== Proteins co-purifying with GFP-tagged SNA-2 from SNA-3-depleted C. elegans embryos ==

SNA-2, a component of the SL1 spliced leader snRNP, was GFP-tagged in a strain where SNA-3 carries an auxin-inducible degron. Embryos were treated with the synthetic auxin 5-Ph-IAA-AM to deplete SNA-3, a protein of the SmY snRNP thought to help bring the SL1 snRNP to pre-mRNAs. Extracts were immunoprecipitated with anti-GFP nanobody beads or with plain agarose beads as the background control.

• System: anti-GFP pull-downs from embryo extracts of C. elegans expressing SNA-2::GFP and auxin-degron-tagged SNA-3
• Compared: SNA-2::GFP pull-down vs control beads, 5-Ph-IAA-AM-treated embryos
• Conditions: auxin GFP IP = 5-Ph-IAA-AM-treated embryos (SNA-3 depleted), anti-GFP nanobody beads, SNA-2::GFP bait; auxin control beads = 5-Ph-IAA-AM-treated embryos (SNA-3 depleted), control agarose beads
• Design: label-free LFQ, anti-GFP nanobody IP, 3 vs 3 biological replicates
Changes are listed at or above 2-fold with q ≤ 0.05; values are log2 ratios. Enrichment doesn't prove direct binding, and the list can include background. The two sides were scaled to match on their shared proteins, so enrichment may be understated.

Of 129 proteins compared, 24 were enriched.

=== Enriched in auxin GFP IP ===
Heat shock protein hsp-1 (hsp-1): +2.6, 3/3 agree; Polyadenylate-binding protein (pab-1): +2.5, 3/3 agree; Large ribosomal subunit protein uL18 (rpl-5): +1.6, 3/3 agree; DnaJ homolog subfamily C member 10 (dnj-27): +1.4, 3/3 agree; Ferritin (CELE_F09F7.6): +1.2, 2/2 agree; Small ribosomal subunit protein eS8 (rps-8): +1.1, 3/3 agree; Small ribosomal subunit protein uS12 (rps-23): +1.0, 3/3 agree; DNA replication licensing factor mcm-4 (mcm-4): +1.0, 3/3 agree; Small ribosomal subunit protein uS5 (rps-2): +1.0, 2/2 agree.

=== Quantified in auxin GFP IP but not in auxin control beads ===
Small Nuclear RNA (snRNA) Associated protein (sna-2): 3/3 replicates; Small Nuclear RNA (snRNA) Associated protein (sna-1): 3/3 replicates; Probable small nuclear ribonucleoprotein Sm D1 (snr-3): 3/3 replicates; Probable small nuclear ribonucleoprotein-associated protein B (snr-2): 3/3 replicates; Probable small nuclear ribonucleoprotein E (snr-6): 3/3 replicates; Probable small nuclear ribonucleoprotein F (snr-5): 3/3 replicates; Small nuclear ribonucleoprotein Sm D3 (snr-1): 3/3 replicates; Probable small nuclear ribonucleoprotein Sm D2 (snr-4): 3/3 replicates; Casein kinase II subunit alpha (kin-3): 3/3 replicates; Probable small nuclear ribonucleoprotein G (snr-7): 3/3 replicates.
Casein kinase II subunit beta (kin-10): 3/3 replicates; Pre-mRNA-splicing factor 8 homolog (prp-8): 3/3 replicates; Pre-mRNA-processing factor 19 (prp-19): 3/3 replicates; Tr-type G domain-containing protein (eftu-2): 3/3 replicates; Heat shock 70 kDa protein C (hsp-3): 3/3 replicates.

SNA-1 and the full set of Sm ring proteins are detected only with the bait, as are both casein kinase II subunits and the U5 snRNP protein PRP-8. Several ribosomal proteins and poly(A)-binding protein PAB-1 show modest enrichment, which may reflect RNA-mediated or nonspecific binding.